TGGT1_309120, Ribosomal protein RPL4, Toxoplasma gondii

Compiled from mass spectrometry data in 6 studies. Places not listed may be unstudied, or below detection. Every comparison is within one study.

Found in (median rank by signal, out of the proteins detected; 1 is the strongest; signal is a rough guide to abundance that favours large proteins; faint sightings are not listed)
tachyzoites	rank 52 of 4400 (3 studies, 41 to 97)
cultured cells	rank 47 of 2600 (1 study)

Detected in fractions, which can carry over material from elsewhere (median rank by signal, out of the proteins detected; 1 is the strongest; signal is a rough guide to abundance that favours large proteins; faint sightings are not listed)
tachyzoites, cytoskeleton	rank 7 of 980 (1 study)
tachyzoites, exosomes	rank 73 of 320 (1 study)